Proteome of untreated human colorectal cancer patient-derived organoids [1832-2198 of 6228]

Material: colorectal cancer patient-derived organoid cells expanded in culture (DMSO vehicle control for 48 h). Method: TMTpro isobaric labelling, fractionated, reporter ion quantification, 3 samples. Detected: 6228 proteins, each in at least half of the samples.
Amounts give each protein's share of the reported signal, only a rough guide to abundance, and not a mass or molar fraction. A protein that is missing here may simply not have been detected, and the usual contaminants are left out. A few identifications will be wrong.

1832. APP, Amyloid-beta precursor protein [P05067] [0.015%]
1833. NOSIP, Nitric oxide synthase-interacting protein [Q9Y314] [0.015%]
1834. CERT1, Ceramide transfer protein [Q9Y5P4] [0.015%]
1835. CMPK1, UMP-CMP kinase [P30085] [0.015%]
1836. CHD1, Chromodomain-helicase-DNA-binding protein 1 [O14646] [0.015%]
1837. ADPRS, ADP-ribosylhydrolase ARH3 [Q9NX46] [0.015%]
1838. PAPSS1, Bifunctional 3'-phosphoadenosine 5'-phosphosulfate synthase 1 [O43252] [0.015%]
1839. ZNF598, E3 ubiquitin-protein ligase ZNF598 [Q86UK7] [0.015%]
1840. AMACR, Alpha-methylacyl-CoA racemase [Q9UHK6] [0.015%]
1841. CTSA, Lysosomal protective protein [P10619] [0.014%]
1842. RPS21, Small ribosomal subunit protein eS21 [P63220] [0.014%]
1843. NAPG, Gamma-soluble NSF attachment protein [Q99747] [0.014%]
1844. PGAM5, Serine/threonine-protein phosphatase PGAM5, mitochondrial [Q96HS1] [0.014%]
1845. SLC25A1, Tricarboxylate transport protein, mitochondrial [P53007] [0.014%]
1846. RNF40, E3 ubiquitin-protein ligase BRE1B [O75150] [0.014%]
1847. MRPL9, Large ribosomal subunit protein bL9m [Q9BYD2] [0.014%]
1848. FAM3C, Protein FAM3C [Q92520] [0.014%]
1849. OPLAH, 5-oxoprolinase [O14841] [0.014%]
1850. FTH1, Ferritin heavy chain [P02794] [0.014%]
1851. BCAS2, Pre-mRNA-splicing factor SPF27 [O75934] [0.014%]
1852. SH3BP1, SH3 domain-binding protein 1 [Q9Y3L3] [0.014%]
1853. PSMB3, Proteasome subunit beta type-3 [P49720] [0.014%]
1854. TMED9, Transmembrane emp24 domain-containing protein 9 [Q9BVK6] [0.014%]
1855. TRIM33, E3 ubiquitin-protein ligase TRIM33 [Q9UPN9] [0.014%]
1856. GNPDA1, Glucosamine-6-phosphate deaminase 1 [P46926] [0.014%]
1857. FTO, Alpha-ketoglutarate-dependent dioxygenase FTO [Q9C0B1] [0.014%]
1858. EFL1, Elongation factor-like GTPase 1 [Q7Z2Z2] [0.014%]
1859. DDX24, ATP-dependent RNA helicase DDX24 [Q9GZR7] [0.014%]
1860. RBM19, Probable RNA-binding protein 19 [Q9Y4C8] [0.014%]
1861. BAG5, BAG family molecular chaperone regulator 5 [Q9UL15] [0.014%]
1862. SOD2, Superoxide dismutase [Mn], mitochondrial [P04179] [0.014%]
1863. RBM47, RNA-binding protein 47 [A0AV96] [0.014%]
1864. A1CF, APOBEC1 complementation factor [Q9NQ94] [0.014%]
1865. ADRM1, Proteasomal ubiquitin receptor ADRM1 [Q16186] [0.014%]
1866. WDR43, WD repeat-containing protein 43 [Q15061] [0.014%]
1867. SGTA, Small glutamine-rich tetratricopeptide repeat-containing protein alpha [O43765] [0.014%]
1868. ITGAV, Integrin alpha-V [P06756] [0.014%]
1869. ANP32A, Acidic leucine-rich nuclear phosphoprotein 32 family member A [P39687] [0.014%]
1870. ZC3H4, Zinc finger CCCH domain-containing protein 4 [Q9UPT8] [0.014%]
1871. MRPL14, Large ribosomal subunit protein uL14m [Q6P1L8] [0.014%]
1872. DDX10, Probable ATP-dependent RNA helicase DDX10 [Q13206] [0.014%]
1873. AP2A2, AP-2 complex subunit alpha-2 [O94973] [0.014%]
1874. PDPK1, 3-phosphoinositide-dependent protein kinase 1 [O15530] [0.014%]
1875. ARHGAP5, Rho GTPase-activating protein 5 [Q13017] [0.014%]
1876. MRPL1, Large ribosomal subunit protein uL1m [Q9BYD6] [0.014%]
1877. CRYL1, Lambda-crystallin homolog [Q9Y2S2] [0.014%]
1878. KRR1, KRR1 small subunit processome component homolog [Q13601] [0.014%]
1879. DDRGK1, DDRGK domain-containing protein 1 [Q96HY6] [0.014%]
1880. TCF20, Transcription factor 20 [Q9UGU0] [0.014%]
1881. PSMD9, 26S proteasome non-ATPase regulatory subunit 9 [O00233] [0.014%]
1882. CLPP, ATP-dependent Clp protease proteolytic subunit, mitochondrial [Q16740] [0.014%]
1883. AP1S1, AP-1 complex subunit sigma-1A [P61966] [0.014%]
1884. RPL27A, Large ribosomal subunit protein uL15 [P46776] [0.014%]
1885. SUN2, SUN domain-containing protein 2 [Q9UH99] [0.014%]
1886. CDKN2AIP, CDKN2A-interacting protein [Q9NXV6] [0.014%]
1887. PALD1, Paladin [Q9ULE6] [0.014%]
1888. EMC3, ER membrane protein complex subunit 3 [Q9P0I2] [0.014%]
1889. PPAT, Amidophosphoribosyltransferase [Q06203] [0.014%]
1890. PCBP2, Poly(rC)-binding protein 2 [Q15366] [0.014%]
1891. DDX54, ATP-dependent RNA helicase DDX54 [Q8TDD1] [0.014%]
1892. GPS1, COP9 signalosome complex subunit 1 [Q13098] [0.014%]
1893. TXNL1, Thioredoxin-like protein 1 [O43396] [0.014%]
1894. MRPL44, Large ribosomal subunit protein mL44 [Q9H9J2] [0.014%]
1895. EXOC6, Exocyst complex component 6 [Q8TAG9] [0.014%]
1896. RPS6KA4, Ribosomal protein S6 kinase alpha-4 [O75676] [0.014%]
1897. TRIM27, Zinc finger protein RFP [P14373] [0.014%]
1898. NUDT9, ADP-ribose pyrophosphatase, mitochondrial [Q9BW91] [0.014%]
1899. PRKRA, Interferon-inducible double-stranded RNA-dependent protein kinase activator A [O75569] [0.014%]
1900. ARMC6, Armadillo repeat-containing protein 6 [Q6NXE6] [0.014%]
1901. STX3, Syntaxin-3 [Q13277] [0.014%]
1902. RBM26, RNA-binding protein 26 [Q5T8P6] [0.014%]
1903. PPCS, Phosphopantothenate--cysteine ligase [Q9HAB8] [0.014%]
1904. THUMPD3, tRNA (guanine(6)-N(2))-methyltransferase THUMP3 [Q9BV44] [0.014%]
1905. NCLN, BOS complex subunit NCLN [Q969V3] [0.014%]
1906. TMF1, TATA element modulatory factor [P82094] [0.014%]
1907. ACSL4, Long-chain-fatty-acid--CoA ligase 4 [O60488] [0.014%]
1908. DPP9, Dipeptidyl peptidase 9 [Q86TI2] [0.014%]
1909. MRPL45, Large ribosomal subunit protein mL45 [Q9BRJ2] [0.014%]
1910. MCU, Calcium uniporter protein, mitochondrial [Q8NE86] [0.014%]
1911. ILVBL, 2-hydroxyacyl-CoA lyase 2 [A1L0T0] [0.014%]
1912. POLR3A, DNA-directed RNA polymerase III subunit RPC1 [O14802] [0.014%]
1913. CBR1, Carbonyl reductase [NADPH] 1 [P16152] [0.014%]
1914. OAT, Ornithine aminotransferase, mitochondrial [P04181] [0.014%]
1915. WDHD1, WD repeat and HMG-box DNA-binding protein 1 [O75717] [0.014%]
1916. CDK5, Cyclin-dependent kinase 5 [Q00535] [0.014%]
1917. NHLRC2, NHL repeat-containing protein 2 [Q8NBF2] [0.014%]
1918. TRIO, Triple functional domain protein [O75962] [0.014%]
1919. PPT1, Palmitoyl-protein thioesterase 1 [P50897] [0.014%]
1920. CCDC186, Coiled-coil domain-containing protein 186 [Q7Z3E2] [0.014%]
1921. TELO2, Telomere length regulation protein TEL2 homolog [Q9Y4R8] [0.014%]
1922. EXOSC7, Exosome complex component RRP42 [Q15024] [0.014%]
1923. ERLEC1, Endoplasmic reticulum lectin 1 [Q96DZ1] [0.014%]
1924. LZIC, Protein LZIC [Q8WZA0] [0.014%]
1925. MICAL2, [F-actin]-monooxygenase MICAL2 [O94851] [0.014%]
1926. PLIN2, Perilipin-2 [Q99541] [0.014%]
1927. PDHX, Pyruvate dehydrogenase protein X component, mitochondrial [O00330] [0.014%]
1928. ADIRF, Adipogenesis regulatory factor [Q15847] [0.014%]
1929. RPF2, Ribosome production factor 2 homolog [Q9H7B2] [0.014%]
1930. DSC2, Desmocollin-2 [Q02487] [0.014%]
1931. FRYL, Protein furry homolog-like [O94915] [0.014%]
1932. TP53RK, EKC/KEOPS complex subunit TP53RK [Q96S44] [0.014%]
1933. RFC4, Replication factor C subunit 4 [P35249] [0.014%]
1934. NBAS, NBAS subunit of NRZ tethering complex [A2RRP1] [0.014%]
1935. YIPF3, Protein YIPF3 [Q9GZM5] [0.014%]
1936. TMX3, Protein disulfide-isomerase TMX3 [Q96JJ7] [0.014%]
1937. MYO7B, Unconventional myosin-VIIb [Q6PIF6] [0.014%]
1938. DOCK7, Dedicator of cytokinesis protein 7 [Q96N67] [0.014%]
1939. ZRANB2, Zinc finger Ran-binding domain-containing protein 2 [O95218] [0.014%]
1940. MRPS27, Small ribosomal subunit protein mS27 [Q92552] [0.014%]
1941. MRRF, Ribosome-recycling factor, mitochondrial [Q96E11] [0.014%]
1942. DIP2B, Disco-interacting protein 2 homolog B [Q9P265] [0.014%]
1943. S100A16, Protein S100-A16 [Q96FQ6] [0.013%]
1944. BCS1L, Mitochondrial chaperone BCS1 [Q9Y276] [0.013%]
1945. CLPB, Mitochondrial disaggregase [Q9H078] [0.013%]
1946. SEPTIN11, Septin-11 [Q9NVA2] [0.013%]
1947. FIS1, Mitochondrial fission 1 protein [Q9Y3D6] [0.013%]
1948. UBE2M, NEDD8-conjugating enzyme Ubc12 [P61081] [0.013%]
1949. SQLE, Squalene monooxygenase [Q14534] [0.013%]
1950. BCAT2, Branched-chain-amino-acid aminotransferase, mitochondrial [O15382] [0.013%]
1951. TIMM13, Mitochondrial import inner membrane translocase subunit Tim13 [Q9Y5L4] [0.013%]
1952. TSFM, Elongation factor Ts, mitochondrial [P43897] [0.013%]
1953. EMC8, ER membrane protein complex subunit 8 [O43402] [0.013%]
1954. PIK3C2A, Phosphatidylinositol 4-phosphate 3-kinase C2 domain-containing subunit alpha [O00443] [0.013%]
1955. AP1M2, AP-1 complex subunit mu-2 [Q9Y6Q5] [0.013%]
1956. MICAL1, [F-actin]-monooxygenase MICAL1 [Q8TDZ2] [0.013%]
1957. NDUFA12, NADH dehydrogenase [ubiquinone] 1 alpha subcomplex subunit 12 [Q9UI09] [0.013%]
1958. PSMB4, Proteasome subunit beta type-4 [P28070] [0.013%]
1959. VPS4B, Vacuolar protein sorting-associated protein 4B [O75351] [0.013%]
1960. CARM1, Histone-arginine methyltransferase CARM1 [Q86X55] [0.013%]
1961. UBA3, NEDD8-activating enzyme E1 catalytic subunit [Q8TBC4] [0.013%]
1962. SLC25A46, Mitochondrial outer membrane protein SLC25A46 [Q96AG3] [0.013%]
1963. UBE4A, Ubiquitin conjugation factor E4 A [Q14139] [0.013%]
1964. DTYMK, Thymidylate kinase [P23919] [0.013%]
1965. NEDD4, E3 ubiquitin-protein ligase NEDD4 [P46934] [0.013%]
1966. LRP1, Prolow-density lipoprotein receptor-related protein 1 [Q07954] [0.013%]
1967. SLMAP, Sarcolemmal membrane-associated protein [Q14BN4] [0.013%]
1968. COG6, Conserved oligomeric Golgi complex subunit 6 [Q9Y2V7] [0.013%]
1969. USP39, Ubiquitin carboxyl-terminal hydrolase 39 [Q53GS9] [0.013%]
1970. SCAF4, SR-related and CTD-associated factor 4 [O95104] [0.013%]
1971. TMEM87A, Transmembrane protein 87A [Q8NBN3] [0.013%]
1972. EIF3K, Eukaryotic translation initiation factor 3 subunit K [Q9UBQ5] [0.013%]
1973. MAN1B1, Endoplasmic reticulum mannosyl-oligosaccharide 1,2-alpha-mannosidase [Q9UKM7] [0.013%]
1974. AK4, Adenylate kinase 4, mitochondrial [P27144] [0.013%]
1975. LSS, Lanosterol synthase [P48449] [0.013%]
1976. MGME1, Mitochondrial genome maintenance exonuclease 1 [Q9BQP7] [0.013%]
1977. NDUFB10, NADH dehydrogenase [ubiquinone] 1 beta subcomplex subunit 10 [O96000] [0.013%]
1978. LRRC40, Leucine-rich repeat-containing protein 40 [Q9H9A6] [0.013%]
1979. SAP18, Histone deacetylase complex subunit SAP18 [O00422] [0.013%]
1980. MAPK14, Mitogen-activated protein kinase 14 [Q16539] [0.013%]
1981. DCXR, L-xylulose reductase [Q7Z4W1] [0.013%]
1982. TRIP13, Pachytene checkpoint protein 2 homolog [Q15645] [0.013%]
1983. POLR1E, DNA-directed RNA polymerase I subunit RPA49 [Q9GZS1] [0.013%]
1984. ZNF207, BUB3-interacting and GLEBS motif-containing protein ZNF207 [O43670] [0.013%]
1985. ACSS1, Acetyl-coenzyme A synthetase 2-like, mitochondrial [Q9NUB1] [0.013%]
1986. RBM22, Pre-mRNA-splicing factor RBM22 [Q9NW64] [0.013%]
1987. DYNC1I2, Cytoplasmic dynein 1 intermediate chain 2 [Q13409] [0.013%]
1988. SRA1, Steroid receptor RNA activator 1 [Q9HD15] [0.013%]
1989. THUMPD1, THUMP domain-containing protein 1 [Q9NXG2] [0.013%]
1990. HDGFL2, Hepatoma-derived growth factor-related protein 2 [Q7Z4V5] [0.013%]
1991. CCDC25, Coiled-coil domain-containing protein 25 [Q86WR0] [0.013%]
1992. PRPF4, U4/U6 small nuclear ribonucleoprotein Prp4 [O43172] [0.013%]
1993. COPS3, COP9 signalosome complex subunit 3 [Q9UNS2] [0.013%]
1994. SDHC, Succinate dehydrogenase cytochrome b560 subunit, mitochondrial [Q99643] [0.013%]
1995. SWAP70, Switch-associated protein 70 [Q9UH65] [0.013%]
1996. EIF2B2, Translation initiation factor eIF2B subunit beta [P49770] [0.013%]
1997. GTF2F1, General transcription factor IIF subunit 1 [P35269] [0.013%]
1998. GPD1L, Glycerol-3-phosphate dehydrogenase 1-like protein [Q8N335] [0.013%]
1999. TGM2, Protein-glutamine gamma-glutamyltransferase 2 [P21980] [0.013%]
2000. RPS20, Small ribosomal subunit protein uS10 [P60866] [0.013%]
2001. CAPN5, Calpain-5 [O15484] [0.013%]
2002. RBM34, RNA-binding protein 34 [P42696] [0.013%]
2003. S100A13, Protein S100-A13 [Q99584] [0.013%]
2004. PUM1, Pumilio homolog 1 [Q14671] [0.013%]
2005. RAD23A, UV excision repair protein RAD23 homolog A [P54725] [0.013%]
2006. RABGAP1, Rab GTPase-activating protein 1 [Q9Y3P9] [0.013%]
2007. CD63, CD63 antigen [P08962] [0.013%]
2008. PIN4, Peptidyl-prolyl cis-trans isomerase NIMA-interacting 4 [Q9Y237] [0.013%]
2009. CCDC6, Coiled-coil domain-containing protein 6 [Q16204] [0.013%]
2010. TAGLN, Transgelin [Q01995] [0.013%]
2011. CETN2, Centrin-2 [P41208] [0.013%]
2012. PALS2, Protein PALS2 [Q9NZW5] [0.013%]
2013. CHDH, Choline dehydrogenase, mitochondrial [Q8NE62] [0.013%]
2014. MISP, Mitotic interactor and substrate of PLK1 [Q8IVT2] [0.013%]
2015. COASY, Bifunctional coenzyme A synthase [Q13057] [0.013%]
2016. CDC40, Pre-mRNA-processing factor 17 [O60508] [0.013%]
2017. BTF3L4, Transcription factor BTF3 homolog 4 [Q96K17] [0.013%]
2018. FABP2, Fatty acid-binding protein, intestinal [P12104] [0.013%]
2019. ABR, Active breakpoint cluster region-related protein [Q12979] [0.013%]
2020. ABCF3, ATP-binding cassette sub-family F member 3 [Q9NUQ8] [0.013%]
2021. DNAJC1, DnaJ homolog subfamily C member 1 [Q96KC8] [0.013%]
2022. TRIP10, Cdc42-interacting protein 4 [Q15642] [0.013%]
2023. MVD, Diphosphomevalonate decarboxylase [P53602] [0.013%]
2024. MGST3, Glutathione S-transferase 3, mitochondrial [O14880] [0.013%]
2025. GPALPP1, GPALPP motifs-containing protein 1 [Q8IXQ4] [0.013%]
2026. PEX5, Peroxisomal targeting signal 1 receptor [P50542] [0.013%]
2027. EXOC7, Exocyst complex component 7 [Q9UPT5] [0.013%]
2028. CENPV, Centromere protein V [Q7Z7K6] [0.013%]
2029. C9orf78, Splicing factor C9orf78 [Q9NZ63] [0.013%]
2030. UPF2, Regulator of nonsense transcripts 2 [Q9HAU5] [0.013%]
2031. PUDP, Pseudouridine-5'-phosphatase [Q08623] [0.013%]
2032. ORC5, Origin recognition complex subunit 5 [O43913] [0.013%]
2033. PHF3, PHD finger protein 3 [Q92576] [0.013%]
2034. ITPRID2, Protein ITPRID2 [P28290] [0.013%]
2035. OSBPL9, Oxysterol-binding protein-related protein 9 [Q96SU4] [0.013%]
2036. POLR1C, DNA-directed RNA polymerases I and III subunit RPAC1 [O15160] [0.013%]
2037. EMG1, Ribosomal RNA small subunit methyltransferase NEP1 [Q92979] [0.013%]
2038. AARSD1, Alanyl-tRNA editing protein Aarsd1 [Q9BTE6] [0.013%]
2039. IRF6, Interferon regulatory factor 6 [O14896] [0.013%]
2040. HDHD5, Haloacid dehalogenase-like hydrolase domain-containing 5 [Q9BXW7] [0.013%]
2041. BAG3, BAG family molecular chaperone regulator 3 [O95817] [0.013%]
2042. POLR2C, DNA-directed RNA polymerase II subunit RPB3 [P19387] [0.013%]
2043. ATRX, Transcriptional regulator ATRX [P46100] [0.013%]
2044. SGPL1, Sphingosine-1-phosphate lyase 1 [O95470] [0.013%]
2045. AATF, Protein AATF [Q9NY61] [0.013%]
2046. NSUN5, 28S rRNA (cytosine-C(5))-methyltransferase [Q96P11] [0.013%]
2047. GPATCH8, G patch domain-containing protein 8 [Q9UKJ3] [0.013%]
2048. OGA, Protein O-GlcNAcase [O60502] [0.013%]
2049. DPP4, Dipeptidyl peptidase 4 [P27487] [0.013%]
2050. VIPAS39, Spermatogenesis-defective protein 39 homolog [Q9H9C1] [0.012%]
2051. TRAF2, TNF receptor-associated factor 2 [Q12933] [0.012%]
2052. COX6C, Cytochrome c oxidase subunit 6C [P09669] [0.012%]
2053. ATP8B1, Phospholipid-transporting ATPase IC [O43520] [0.012%]
2054. MRPL38, Large ribosomal subunit protein mL38 [Q96DV4] [0.012%]
2055. PYCR1, Pyrroline-5-carboxylate reductase 1, mitochondrial [P32322] [0.012%]
2056. AVL9, Late secretory pathway protein AVL9 homolog [Q8NBF6] [0.012%]
2057. MESD, LRP chaperone MESD [Q14696] [0.012%]
2058. NFKB1, Nuclear factor NF-kappa-B p105 subunit [P19838] [0.012%]
2059. KPNA1, Importin subunit alpha-5 [P52294] [0.012%]
2060. QNG1, Queuosine 5'-phosphate N-glycosylase/hydrolase [Q5T6V5] [0.012%]
2061. PDCD10, Programmed cell death protein 10 [Q9BUL8] [0.012%]
2062. NUDCD1, NudC domain-containing protein 1 [Q96RS6] [0.012%]
2063. TPX2, Targeting protein for Xklp2 [Q9ULW0] [0.012%]
2064. ME2, NAD-dependent malic enzyme, mitochondrial [P23368] [0.012%]
2065. FDXR, NADPH:adrenodoxin oxidoreductase, mitochondrial [P22570] [0.012%]
2066. POLR1G, DNA-directed RNA polymerase I subunit RPA34 [O15446] [0.012%]
2067. RRP15, RRP15-like protein [Q9Y3B9] [0.012%]
2068. ARGLU1, Arginine and glutamate-rich protein 1 [Q9NWB6] [0.012%]
2069. BPTF, Nucleosome-remodeling factor subunit BPTF [Q12830] [0.012%]
2070. CHUK, Inhibitor of nuclear factor kappa-B kinase subunit alpha [O15111] [0.012%]
2071. EED, Polycomb protein EED [O75530] [0.012%]
2072. SURF4, Surfeit locus protein 4 [O15260] [0.012%]
2073. GTPBP1, GTP-binding protein 1 [O00178] [0.012%]
2074. WARS1, Tryptophan--tRNA ligase, cytoplasmic [P23381] [0.012%]
2075. HMGN5, High mobility group nucleosome-binding domain-containing protein 5 [P82970] [0.012%]
2076. CLASP2, CLIP-associating protein 2 [O75122] [0.012%]
2077. PLPBP, Pyridoxal phosphate homeostasis protein [O94903] [0.012%]
2078. ANKS1A, Ankyrin repeat and SAM domain-containing protein 1A [Q92625] [0.012%]
2079. PHAX, Phosphorylated adapter RNA export protein [Q9H814] [0.012%]
2080. TMPO, Lamina-associated polypeptide 2, isoform alpha [P42166] [0.012%]
2081. CDK6, Cyclin-dependent kinase 6 [Q00534] [0.012%]
2082. NDUFAF1, Complex I intermediate-associated protein 30, mitochondrial [Q9Y375] [0.012%]
2083. PKN2, Serine/threonine-protein kinase N2 [Q16513] [0.012%]
2084. DDX52, Probable ATP-dependent RNA helicase DDX52 [Q9Y2R4] [0.012%]
2085. FIP1L1, Pre-mRNA 3'-end-processing factor FIP1 [Q6UN15] [0.012%]
2086. MRPL13, Large ribosomal subunit protein uL13m [Q9BYD1] [0.012%]
2087. TFB1M, Dimethyladenosine transferase 1, mitochondrial [Q8WVM0] [0.012%]
2088. MLH1, DNA mismatch repair protein Mlh1 [P40692] [0.012%]
2089. CHMP2A, Charged multivesicular body protein 2a [O43633] [0.012%]
2090. EIF2D, Eukaryotic translation initiation factor 2D [P41214] [0.012%]
2091. MAP2K2, Dual specificity mitogen-activated protein kinase kinase 2 [P36507] [0.012%]
2092. ZFR, Zinc finger RNA-binding protein [Q96KR1] [0.012%]
2093. PTGFRN, Prostaglandin F2 receptor negative regulator [Q9P2B2] [0.012%]
2094. ACOT11, Acyl-coenzyme A thioesterase 11 [Q8WXI4] [0.012%]
2095. JPT2, Jupiter microtubule associated homolog 2 [Q9H910] [0.012%]
2096. CIT, Citron Rho-interacting kinase [O14578] [0.012%]
2097. AGR3, Anterior gradient protein 3 [Q8TD06] [0.012%]
2098. SRSF10, Serine/arginine-rich splicing factor 10 [O75494] [0.012%]
2099. APIP, Methylthioribulose-1-phosphate dehydratase [Q96GX9] [0.012%]
2100. SBNO1, Protein strawberry notch homolog 1 [A3KN83] [0.012%]
2101. MPP1, 55 kDa erythrocyte membrane protein [Q00013] [0.012%]
2102. PFDN5, Prefoldin subunit 5 [Q99471] [0.012%]
2103. ITPA, Inosine triphosphate pyrophosphatase [Q9BY32] [0.012%]
2104. SUGP1, SURP and G-patch domain-containing protein 1 [Q8IWZ8] [0.012%]
2105. NAXE, NAD(P)H-hydrate epimerase [Q8NCW5] [0.012%]
2106. CTR9, RNA polymerase-associated protein CTR9 homolog [Q6PD62] [0.012%]
2107. MAPK3, Mitogen-activated protein kinase 3 [P27361] [0.012%]
2108. GAA, Lysosomal alpha-glucosidase [P10253] [0.012%]
2109. VPS36, Vacuolar protein-sorting-associated protein 36 [Q86VN1] [0.012%]
2110. POLR2E, DNA-directed RNA polymerases I, II, and III subunit RPABC1 [P19388] [0.012%]
2111. ISOC1, Isochorismatase domain-containing protein 1 [Q96CN7] [0.012%]
2112. SH3GLB1, Endophilin-B1 [Q9Y371] [0.012%]
2113. RRP7A, Ribosomal RNA-processing protein 7 homolog A [Q9Y3A4] [0.012%]
2114. CCDC22, Coiled-coil domain-containing protein 22 [O60826] [0.012%]
2115. ELF1, ETS-related transcription factor Elf-1 [P32519] [0.012%]
2116. POLRMT, DNA-directed RNA polymerase, mitochondrial [O00411] [0.012%]
2117. ARFGAP2, ADP-ribosylation factor GTPase-activating protein 2 [Q8N6H7] [0.012%]
2118. SERPINB5, Serpin B5 [P36952] [0.012%]
2119. WDR44, WD repeat-containing protein 44 [Q5JSH3] [0.012%]
2120. RBM10, RNA-binding protein 10 [P98175] [0.012%]
2121. YBX1, Y-box-binding protein 1 [P67809] [0.012%]
2122. RSU1, Ras suppressor protein 1 [Q15404] [0.012%]
2123. EPHX1, Epoxide hydrolase 1 [P07099] [0.012%]
2124. RRM2B, Ribonucleoside-diphosphate reductase subunit M2 B [Q7LG56] [0.012%]
2125. CLNS1A, Methylosome subunit pICln [P54105] [0.012%]
2126. COG1, Conserved oligomeric Golgi complex subunit 1 [Q8WTW3] [0.012%]
2127. COX7A2, Cytochrome c oxidase subunit 7A2, mitochondrial [P14406] [0.012%]
2128. MST1R, Macrophage-stimulating protein receptor [Q04912] [0.012%]
2129. CSNK2B, Casein kinase II subunit beta [P67870] [0.012%]
2130. RACGAP1, Rac GTPase-activating protein 1 [Q9H0H5] [0.012%]
2131. MTX2, Metaxin-2 [O75431] [0.012%]
2132. HBS1L, HBS1-like protein [Q9Y450] [0.012%]
2133. PDE12, 2',5'-phosphodiesterase 12 [Q6L8Q7] [0.012%]
2134. SREK1, Splicing regulatory glutamine/lysine-rich protein 1 [Q8WXA9] [0.012%]
2135. USP24, Ubiquitin carboxyl-terminal hydrolase 24 [Q9UPU5] [0.012%]
2136. UBE2Z, Ubiquitin-conjugating enzyme E2 Z [Q9H832] [0.012%]
2137. MTPAP, Poly(A) RNA polymerase, mitochondrial [Q9NVV4] [0.012%]
2138. ACAD10, Acyl-CoA dehydrogenase family member 10 [Q6JQN1] [0.012%]
2139. TM9SF2, Transmembrane 9 superfamily member 2 [Q99805] [0.012%]
2140. EEF1E1, Eukaryotic translation elongation factor 1 epsilon-1 [O43324] [0.012%]
2141. ECHDC1, Ethylmalonyl-CoA decarboxylase [Q9NTX5] [0.012%]
2142. PPP4R3A, Serine/threonine-protein phosphatase 4 regulatory subunit 3A [Q6IN85] [0.012%]
2143. SNRPB2, U2 small nuclear ribonucleoprotein B'' [P08579] [0.012%]
2144. PAFAH1B1, Platelet-activating factor acetylhydrolase IB subunit beta [P43034] [0.012%]
2145. PDPR, Pyruvate dehydrogenase phosphatase regulatory subunit, mitochondrial [Q8NCN5] [0.012%]
2146. HEBP1, Heme-binding protein 1 [Q9NRV9] [0.012%]
2147. F11R, Junctional adhesion molecule A [Q9Y624] [0.012%]
2148. METAP2, Methionine aminopeptidase 2 [P50579] [0.012%]
2149. WTAP, Pre-mRNA-splicing regulator WTAP [Q15007] [0.012%]
2150. SUMO1, Small ubiquitin-related modifier 1 [P63165] [0.012%]
2151. PPP1R10, Serine/threonine-protein phosphatase 1 regulatory subunit 10 [Q96QC0] [0.012%]
2152. VPS26B, Vacuolar protein sorting-associated protein 26B [Q4G0F5] [0.012%]
2153. AKAP8, A-kinase anchor protein 8 [O43823] [0.012%]
2154. IMPDH1, Inosine-5'-monophosphate dehydrogenase 1 [P20839] [0.012%]
2155. PTPN12, Tyrosine-protein phosphatase non-receptor type 12 [Q05209] [0.012%]
2156. GALM, Galactose mutarotase [Q96C23] [0.012%]
2157. HMGA2, High mobility group protein HMGI-C [P52926] [0.012%]
2158. GTF2E1, General transcription factor IIE subunit 1 [P29083] [0.012%]
2159. NDUFS4, NADH dehydrogenase [ubiquinone] iron-sulfur protein 4, mitochondrial [O43181] [0.012%]
2160. ACSF2, Medium-chain acyl-CoA ligase ACSF2, mitochondrial [Q96CM8] [0.012%]
2161. NUTF2, Nuclear transport factor 2 [P61970] [0.012%]
2162. NT5DC1, 5'-nucleotidase domain-containing protein 1 [Q5TFE4] [0.012%]
2163. NIP7, 60S ribosome subunit biogenesis protein NIP7 homolog [Q9Y221] [0.012%]
2164. NDUFAF7, Protein arginine methyltransferase NDUFAF7, mitochondrial [Q7L592] [0.012%]
2165. MAN2B1, Lysosomal alpha-mannosidase [O00754] [0.012%]
2166. SEC24A, Protein transport protein Sec24A [O95486] [0.012%]
2167. AUP1, Lipid droplet-regulating VLDL assembly factor AUP1 [Q9Y679] [0.012%]
2168. ARL1, ADP-ribosylation factor-like protein 1 [P40616] [0.012%]
2169. NUBP1, Cytosolic Fe-S cluster assembly factor NUBP1 [P53384] [0.012%]
2170. SH3D19, SH3 domain-containing protein 19 [Q5HYK7] [0.012%]
2171. HPDL, 4-hydroxyphenylpyruvate dioxygenase-like protein [Q96IR7] [0.012%]
2172. DNPH1, 5-hydroxymethyl-dUMP N-hydrolase [O43598] [0.012%]
2173. IMP4, U3 small nucleolar ribonucleoprotein protein IMP4 [Q96G21] [0.012%]
2174. GABARAP, Gamma-aminobutyric acid receptor-associated protein [O95166] [0.012%]
2175. FKBP8, Peptidyl-prolyl cis-trans isomerase FKBP8 [Q14318] [0.012%]
2176. TOM1L2, TOM1-like protein 2 [Q6ZVM7] [0.012%]
2177. RABL3, Rab-like protein 3 [Q5HYI8] [0.012%]
2178. PPP4R2, Serine/threonine-protein phosphatase 4 regulatory subunit 2 [Q9NY27] [0.012%]
2179. HSPBP1, Hsp70-binding protein 1 [Q9NZL4] [0.012%]
2180. ESRP1, Epithelial splicing regulatory protein 1 [Q6NXG1] [0.012%]
2181. DCAF13, DDB1- and CUL4-associated factor 13 [Q9NV06] [0.012%]
2182. GPSM2, G-protein-signaling modulator 2 [P81274] [0.012%]
2183. SEC11C, Signal peptidase complex catalytic subunit SEC11C [Q9BY50] [0.012%]
2184. CIB1, Calcium and integrin-binding protein 1 [Q99828] [0.012%]
2185. SNX9, Sorting nexin-9 [Q9Y5X1] [0.012%]
2186. LNPEP, Leucyl-cystinyl aminopeptidase [Q9UIQ6] [0.012%]
2187. MTHFD2, Bifunctional methylenetetrahydrofolate dehydrogenase/cyclohydrolase, mitochondrial [P13995] [0.012%]
2188. DIMT1, Dimethyladenosine transferase [Q9UNQ2] [0.012%]
2189. HIP1R, Huntingtin-interacting protein 1-related protein [O75146] [0.012%]
2190. AKAP1, A-kinase anchor protein 1, mitochondrial [Q92667] [0.012%]
2191. AGPAT3, 1-acyl-sn-glycerol-3-phosphate acyltransferase gamma [Q9NRZ7] [0.012%]
2192. HNRNPLL, Heterogeneous nuclear ribonucleoprotein L-like [Q8WVV9] [0.012%]
2193. FNBP1L, Formin-binding protein 1-like [Q5T0N5] [0.012%]
2194. CHGA, Chromogranin-A [P10645] [0.012%]
2195. CAPN2, Calpain-2 catalytic subunit [P17655] [0.012%]
2196. HGH1, Protein HGH1 homolog [Q9BTY7] [0.011%]
2197. H1-0, Histone H1.0 [P07305] [0.011%]
2198. VPS28, Vacuolar protein sorting-associated protein 28 homolog [Q9UK41] [0.011%]